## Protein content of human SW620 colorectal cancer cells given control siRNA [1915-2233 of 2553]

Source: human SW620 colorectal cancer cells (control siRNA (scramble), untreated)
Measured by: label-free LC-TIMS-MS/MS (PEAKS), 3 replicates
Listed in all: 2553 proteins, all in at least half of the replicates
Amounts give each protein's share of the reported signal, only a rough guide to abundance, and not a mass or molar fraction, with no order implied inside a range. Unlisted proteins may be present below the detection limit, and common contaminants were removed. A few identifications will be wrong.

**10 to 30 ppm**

| symbol | protein name |
| --- | --- |
| ABHD12 | Lysophosphatidylserine lipase ABHD12 |
| ABI1 | Abl interactor 1 |
| ACADSB | Short/branched chain specific acyl-CoA dehydrogenase, mitochondrial |
| ACBD3 | Golgi resident protein GCP60 |
| ACOT13 | Acyl-coenzyme A thioesterase 13 |
| ACP6 | Lysophosphatidic acid phosphatase type 6 |
| ACY1 | Aminoacylase-1 |
| ADD1 | Alpha-adducin |
| ADPGK | ADP-dependent glucokinase |
| AGFG1 | Arf-GAP domain and FG repeat-containing protein 1 |
| AHCTF1 | Protein ELYS |
| AK4 | Adenylate kinase 4, mitochondrial |
| ALDH16A1 | Aldehyde dehydrogenase family 16 member A1 |
| ALDH5A1 | Succinate-semialdehyde dehydrogenase, mitochondrial |
| ANAPC4 | Anaphase-promoting complex subunit 4 |
| ANLN | Anillin |
| AP2A1 | AP-2 complex subunit alpha-1 |
| AP2A2 | AP-2 complex subunit alpha-2 |
| AP3S1 | AP-3 complex subunit sigma-1 |
| APIP | Methylthioribulose-1-phosphate dehydratase |
| ARFGAP2 | ADP-ribosylation factor GTPase-activating protein 2 |
| ARG2 | Arginase-2, mitochondrial |
| ARL1 | ADP-ribosylation factor-like protein 1 |
| ARL2 | ADP-ribosylation factor-like protein 2 |
| ARL3 | ADP-ribosylation factor-like protein 3 |
| ARL6IP5 | PRA1 family protein 3 |
| ARMC6 | Armadillo repeat-containing protein 6 |
| ASMTL | Probable bifunctional dTTP/UTP pyrophosphatase/methyltransferase protein |
| ATAD1 | Outer mitochondrial transmembrane helix translocase |
| ATAD2 | ATPase family AAA domain-containing protein 2 |
| ATG4B | Cysteine protease ATG4B |
| ATL2 | Atlastin-2 |
| ATP5PF | ATP synthase peripheral stalk subunit F6, mitochondrial |
| ATP6AP2 | Renin receptor |
| BAIAP2L1 | BAR/IMD domain-containing adapter protein 2-like 1 |
| BAZ1A | Bromodomain adjacent to zinc finger domain protein 1A |
| BCAR1 | Breast cancer anti-estrogen resistance protein 1 |
| BCKDHA | 2-oxoisovalerate dehydrogenase subunit alpha, mitochondrial |
| BCS1L | Mitochondrial chaperone BCS1 |
| BID | BH3-interacting domain death agonist |
| BPTF | Nucleosome-remodeling factor subunit BPTF |
| C11orf54 | Ester hydrolase C11orf54 |
| CALU | Calumenin |
| CAMSAP3 | Calmodulin-regulated spectrin-associated protein 3 |
| CAPG | Macrophage-capping protein |
| CAVIN2 | Caveolae-associated protein 2 |
| CD2AP | CD2-associated protein |
| CDC123 | Translation initiation factor eIF2 assembly protein |
| CDK5 | Cyclin-dependent kinase 5 |
| CDK5RAP3 | CDK5 regulatory subunit-associated protein 3 |
| CHAF1B | Chromatin assembly factor 1 subunit B |
| CHDH | Choline dehydrogenase, mitochondrial |
| CHMP5 | Charged multivesicular body protein 5 |
| CIAO1 | Probable cytosolic iron-sulfur protein assembly protein CIAO1 |
| CIAO2B | Cytosolic iron-sulfur assembly component 2B |
| CLASP1 | CLIP-associating protein 1 |
| CLASP2 | CLIP-associating protein 2 |
| CLINT1 | Clathrin interactor 1 |
| CLNS1A | Methylosome subunit pICln |
| CLPP | ATP-dependent Clp protease proteolytic subunit, mitochondrial |
| CMIP | C-Maf-inducing protein |
| CNOT1 | CCR4-NOT transcription complex subunit 1 |
| CNPY3 | Protein canopy homolog 3 |
| COASY | Bifunctional coenzyme A synthase |
| COLGALT2 | Procollagen galactosyltransferase 2 |
| CORO7 | Coronin-7 |
| CRAT | Carnitine O-acetyltransferase |
| CSK | Tyrosine-protein kinase CSK |
| CSNK1A1 | Casein kinase I isoform alpha |
| CTR9 | RNA polymerase-associated protein CTR9 homolog |
| CWC27 | Spliceosome-associated protein CWC27 homolog |
| CWF19L1 | CWF19-like protein 1 |
| DDRGK1 | DDRGK domain-containing protein 1 |
| DDX24 | ATP-dependent RNA helicase DDX24 |
| DDX49 | Probable ATP-dependent RNA helicase DDX49 |
| DDX52 | Probable ATP-dependent RNA helicase DDX52 |
| DHX36 | ATP-dependent DNA/RNA helicase DHX36 |
| DNAJC10 | DnaJ homolog subfamily C member 10 |
| DNAJC3 | DnaJ homolog subfamily C member 3 |
| DNPEP | Aspartyl aminopeptidase |
| DPF2 | Zinc finger protein ubi-d4 |
| DPM1 | Dolichol-phosphate mannosyltransferase subunit 1 |
| DTYMK | Thymidylate kinase |
| DYNC1LI2 | Cytoplasmic dynein 1 light intermediate chain 2 |
| ECD | Protein ecdysoneless homolog |
| ECHDC1 | Ethylmalonyl-CoA decarboxylase |
| ECPAS | Proteasome adapter and scaffold protein ECM29 |
| ECT2 | Protein ECT2 |
| EEA1 | Early endosome antigen 1 |
| EIF2B3 | Translation initiation factor eIF2B subunit gamma |
| EIPR1 | EARP and GARP complex-interacting protein 1 |
| ELP1 | Elongator complex protein 1 |
| ENY2 | Transcription and mRNA export factor ENY2 |
| EPS15L1 | Epidermal growth factor receptor substrate 15-like 1 |
| EPS8L2 | Epidermal growth factor receptor kinase substrate 8-like protein 2 |
| ETNK1 | Ethanolamine kinase 1 |
| EXOSC2 | Exosome complex component RRP4 |
| EZH2 | Histone-lysine N-methyltransferase EZH2 |
| FAM98A | Protein FAM98A |
| FAM98B | Protein FAM98B |
| FANCI | Fanconi anemia group I protein |
| FASTKD2 | FAST kinase domain-containing protein 2, mitochondrial |
| FDPS | Farnesyl pyrophosphate synthase |
| FERMT1 | Fermitin family homolog 1 |
| FKBP10 | Peptidyl-prolyl cis-trans isomerase FKBP10 |
| FKBP5 | Peptidyl-prolyl cis-trans isomerase FKBP5 |
| FPGS | Folylpolyglutamate synthase, mitochondrial |
| FRG1 | Protein FRG1 |
| FTH1 | Ferritin heavy chain |
| FTO | Alpha-ketoglutarate-dependent dioxygenase FTO |
| FXR1 | RNA-binding protein FXR1 |
| GABARAP | Gamma-aminobutyric acid receptor-associated protein |
| GAK | Cyclin-G-associated kinase |
| GAPVD1 | GTPase-activating protein and VPS9 domain-containing protein 1 |
| GCDH | Glutaryl-CoA dehydrogenase, mitochondrial |
| GDI1 | Rab GDP dissociation inhibitor alpha |
| GEMIN7 | Gem-associated protein 7 |
| GNL1 | Guanine nucleotide-binding protein-like 1 |
| GNL3L | Guanine nucleotide-binding protein-like 3-like protein |
| GOLPH3 | Golgi phosphoprotein 3 |
| GOSR1 | Golgi SNAP receptor complex member 1 |
| GPS1 | COP9 signalosome complex subunit 1 |
| GRN | Progranulin |
| GRWD1 | Glutamate-rich WD repeat-containing protein 1 |
| GSPT2 | Eukaryotic peptide chain release factor GTP-binding subunit ERF3B |
| GTF3C1 | General transcription factor 3C polypeptide 1 |
| GTPBP10 | GTP-binding protein 10 |
| GTPBP4 | GTP-binding protein 4 |
| H1-10 | Histone H1.10 |
| H2AC21 | Histone H2A type 2-B |
| H3-3A | Histone H3.3 |
| H6PD | GDH/6PGL endoplasmic bifunctional protein |
| HEXA | Beta-hexosaminidase subunit alpha |
| HP1BP3 | Heterochromatin protein 1-binding protein 3 |
| IK | Protein Red |
| ILKAP | Integrin-linked kinase-associated serine/threonine phosphatase 2C |
| IMPA1 | Inositol monophosphatase 1 |
| INTS13 | Integrator complex subunit 13 |
| INTS4 | Integrator complex subunit 4 |
| IPO11 | Importin-11 |
| IPO8 | Importin-8 |
| ISOC1 | Isochorismatase domain-containing protein 1 |
| KCNAB2 | Voltage-gated potassium channel subunit beta-2 |
| KIF11 | Kinesin-like protein KIF11 |
| KLF5 | Krueppel-like factor 5 |
| KMT2A | Histone-lysine N-methyltransferase 2A |
| LAMTOR2 | Ragulator complex protein LAMTOR2 |
| LAS1L | Ribosomal biogenesis protein LAS1L |
| LMAN2 | Vesicular integral-membrane protein VIP36 |
| LRRFIP1 | Leucine-rich repeat flightless-interacting protein 1 |
| LYAR | Cell growth-regulating nucleolar protein |
| LYRM7 | Complex III assembly factor LYRM7 |
| MACF1 | Microtubule-actin cross-linking factor 1, isoforms 1/2/3/4/5 |
| MARCHF5 | E3 ubiquitin-protein ligase MARCHF5 |
| MCAT | Malonyl-CoA-acyl carrier protein transacylase, mitochondrial |
| MED15 | Mediator of RNA polymerase II transcription subunit 15 |
| MESD | LRP chaperone MESD |
| MGST3 | Glutathione S-transferase 3, mitochondrial |
| MID1 | E3 ubiquitin-protein ligase Midline-1 |
| MMAB | Corrinoid adenosyltransferase MMAB |
| MMUT | Methylmalonyl-CoA mutase, mitochondrial |
| MOB1A | MOB kinase activator 1A |
| MOB1B | MOB kinase activator 1B |
| MRM3 | rRNA methyltransferase 3, mitochondrial |
| MRPL13 | Large ribosomal subunit protein uL13m |
| MRPL23 | Large ribosomal subunit protein uL23m |
| MRPL27 | Large ribosomal subunit protein bL27m |
| MRPL30 | Large ribosomal subunit protein uL30m |
| MRPL47 | Large ribosomal subunit protein uL29m |
| MRPL9 | Large ribosomal subunit protein bL9m |
| MRPS5 | Small ribosomal subunit protein uS5m |
| NAA15 | N-alpha-acetyltransferase 15, NatA auxiliary subunit |
| NAA25 | N-alpha-acetyltransferase 25, NatB auxiliary subunit |
| NAA50 | N-alpha-acetyltransferase 50 |
| NADK2 | NAD kinase 2, mitochondrial |
| NAPG | Gamma-soluble NSF attachment protein |
| NARS2 | Asparaginyl-tRNA synthetase |
| NCAPD3 | Condensin-2 complex subunit D3 |
| NCOA5 | Nuclear receptor coactivator 5 |
| NDUFA11 | NADH dehydrogenase [ubiquinone] 1 alpha subcomplex subunit 11 |
| NDUFB5 | NADH dehydrogenase [ubiquinone] 1 beta subcomplex subunit 5, mitochondrial |
| NFS1 | Cysteine desulfurase |
| NIFK | MKI67 FHA domain-interacting nucleolar phosphoprotein |
| NOA1 | Nitric oxide-associated protein 1 |
| NOC2L | Nucleolar complex protein 2 homolog |
| NOL10 | Nucleolar protein 10 |
| NOSIP | Nitric oxide synthase-interacting protein |
| NUDCD1 | NudC domain-containing protein 1 |
| NUDT19 | Acyl-coenzyme A diphosphatase NUDT19 |
| NUDT4 | Diphosphoinositol polyphosphate phosphohydrolase 2 |
| NUP62 | Nuclear pore glycoprotein p62 |
| OXSM | 3-oxoacyl-[acyl-carrier-protein] synthase, mitochondrial |
| PACSIN2 | Protein kinase C and casein kinase substrate in neurons protein 2 |
| PBK | Lymphokine-activated killer T-cell-originated protein kinase |
| PBRM1 | Protein polybromo-1 |
| PCYOX1 | Prenylcysteine oxidase 1 |
| PCYT1A | Choline-phosphate cytidylyltransferase A |
| PDF | Peptide deformylase, mitochondrial |
| PDXDC1 | Pyridoxal-dependent decarboxylase domain-containing protein 1 |
| PEA15 | Astrocytic phosphoprotein PEA-15 |
| PEX3 | Peroxisomal biogenesis factor 3 |
| PGM2 | Phosphopentomutase |
| PGM3 | Phosphoacetylglucosamine mutase |
| PIGS | GPI-anchor transamidase component PIGS |
| PITPNA | Phosphatidylinositol transfer protein alpha isoform |
| PITPNB | Phosphatidylinositol transfer protein beta isoform |
| PLXNB2 | Plexin-B2 |
| POF1B | Protein POF1B |
| POGLUT3 | Protein O-glucosyltransferase 3 |
| POLA1 | DNA polymerase alpha catalytic subunit |
| POLD2 | DNA polymerase delta subunit 2 |
| POLE4 | DNA polymerase epsilon subunit 4 |
| PPA2 | Inorganic pyrophosphatase 2, mitochondrial |
| PPL | Periplakin |
| PPP1R10 | Serine/threonine-protein phosphatase 1 regulatory subunit 10 |
| PPP2R5D | Serine/threonine-protein phosphatase 2A 56 kDa regulatory subunit delta isoform |
| PRCC | Proline-rich protein PRCC |
| PRPS1 | Ribose-phosphate pyrophosphokinase 1 |
| PRRC2A | Protein PRRC2A |
| PRRC2C | Protein PRRC2C |
| PSMB6 | Proteasome subunit beta type-6 |
| PTK7 | Inactive tyrosine-protein kinase 7 |
| PTPMT1 | Phosphatidylglycerophosphatase and protein-tyrosine phosphatase 1 |
| PTPN11 | Tyrosine-protein phosphatase non-receptor type 11 |
| PTPN12 | Tyrosine-protein phosphatase non-receptor type 12 |
| PTRH1 | Peptidyl-tRNA hydrolase |
| PTRHD1 | Putative peptidyl-tRNA hydrolase PTRHD1 |
| PUM3 | Pumilio homolog 3 |
| PUS7 | Pseudouridylate synthase 7 homolog |
| PWP1 | Periodic tryptophan protein 1 homolog |
| PYM1 | Partner of Y14 and mago |
| QRSL1 | Glutamyl-tRNA(Gln) amidotransferase subunit A, mitochondrial |
| QTRT2 | Queuine tRNA-ribosyltransferase accessory subunit 2 |
| RAB18 | Ras-related protein Rab-18 |
| RALA | Ras-related protein Ral-A |
| RBM17 | Splicing factor 45 |
| RCOR1 | REST corepressor 1 |
| RHOT2 | Mitochondrial Rho GTPase 2 |
| RNASEH2A | Ribonuclease H2 subunit A |
| RNPEP | Aminopeptidase B |
| RPL29 | Large ribosomal subunit protein eL29 |
| RPP30 | Ribonuclease P protein subunit p30 |
| RPS6KA3 | Ribosomal protein S6 kinase alpha-3 |
| RSU1 | Ras suppressor protein 1 |
| SAMHD1 | Deoxynucleoside triphosphate triphosphohydrolase SAMHD1 |
| SAP18 | Histone deacetylase complex subunit SAP18 |
| SARG | Specifically androgen-regulated gene protein |
| SCAF4 | SR-related and CTD-associated factor 4 |
| SCAMP1 | Secretory carrier-associated membrane protein 1 |
| SCAMP3 | Secretory carrier-associated membrane protein 3 |
| SCD | Stearoyl-CoA desaturase |
| SEC11A | Signal peptidase complex catalytic subunit SEC11A |
| SEC23A | Protein transport protein Sec23A |
| SENP3 | Sentrin-specific protease 3 |
| SKIC8 | Superkiller complex protein 8 |
| SLC12A7 | Solute carrier family 12 member 7 |
| SLC4A1AP | Kanadaptin |
| SMNDC1 | Survival of motor neuron-related-splicing factor 30 |
| SMPD4 | Sphingomyelin phosphodiesterase 4 |
| SMTN | Smoothelin |
| SNX9 | Sorting nexin-9 |
| SOAT1 | Sterol O-acyltransferase 1 |
| SPTBN2 | Spectrin beta chain, non-erythrocytic 2 |
| STK24 | Serine/threonine-protein kinase 24 |
| STK26 | Serine/threonine-protein kinase 26 |
| STK38L | Serine/threonine-protein kinase 38-like |
| STRBP | Spermatid perinuclear RNA-binding protein |
| STRN | Striatin |
| STX5 | Syntaxin-5 |
| STX8 | Syntaxin-8 |
| STXBP2 | Syntaxin-binding protein 2 |
| SULT1A1 | Sulfotransferase 1A1 |
| SUZ12 | Polycomb protein SUZ12 |
| SYT1 | Synaptotagmin-1 |
| TAF6 | Transcription initiation factor TFIID subunit 6 |
| TBCE | Tubulin-specific chaperone E |
| TCAF1 | TRPM8 channel-associated factor 1 |
| TFB2M | Dimethyladenosine transferase 2, mitochondrial |
| TIA1 | Cytotoxic granule associated RNA binding protein TIA1 |
| TIMM29 | Mitochondrial import inner membrane translocase subunit Tim29 |
| TIMM50 | Mitochondrial import inner membrane translocase subunit TIM50 |
| TMEM214 | Transmembrane protein 214 |
| TOM1 | Target of Myb1 membrane trafficking protein |
| TOMM5 | Mitochondrial import receptor subunit TOM5 homolog |
| TOR1AIP1 | Torsin-1A-interacting protein 1 |
| TOR1AIP2 | Torsin-1A-interacting protein 2 |
| TPPP3 | Tubulin polymerization-promoting protein family member 3 |
| TRIM24 | Transcription intermediary factor 1-alpha |
| TRIM33 | E3 ubiquitin-protein ligase TRIM33 |
| TRMT6 | tRNA (adenine(58)-N(1))-methyltransferase non-catalytic subunit TRM6 |
| TRUB1 | Pseudouridylate synthase TRUB1 |
| TTI1 | TELO2-interacting protein 1 homolog |
| TUBGCP2 | Gamma-tubulin complex component 2 |
| TXNRD1 | Thioredoxin reductase 1, cytoplasmic |
| TYMS | Thymidylate synthase |
| UBE2O | (E3-independent) E2 ubiquitin-conjugating enzyme |
| UBQLN4 | Ubiquilin-4 |
| UBTF | Nucleolar transcription factor 1 |
| UBXN1 | UBX domain-containing protein 1 |
| UCHL5 | Ubiquitin carboxyl-terminal hydrolase isozyme L5 |
| UCK2 | Uridine-cytidine kinase 2 |
| UFD1 | Ubiquitin recognition factor in ER-associated degradation protein 1 |
| UQCRB | Cytochrome b-c1 complex subunit 7 |
| USP22 | Ubiquitin carboxyl-terminal hydrolase 22 |
| VAMP7 | Vesicle-associated membrane protein 7 |
| VPS51 | Vacuolar protein sorting-associated protein 51 homolog |
| WASF2 | Actin-binding protein WASF2 |
| WDR11 | WD repeat-containing protein 11 |
| WDR18 | WD repeat-containing protein 18 |
| WDR26 | WD repeat-containing protein 26 |
| WDR82 | WD repeat-containing protein 82 |
| WNK1 | Serine/threonine-protein kinase WNK1 |
| WRAP53 | Telomerase Cajal body protein 1 |
| YTHDF1 | YTH domain-containing family protein 1 |
| ZC3H18 | Zinc finger CCCH domain-containing protein 18 |
| ZFPL1 | Zinc finger protein-like 1 |
| ZMYND8 | MYND-type zinc finger-containing chromatin reader ZMYND8 |
| ZNF384 | Zinc finger protein 384 |
| ZNF740 | Zinc finger protein 740 |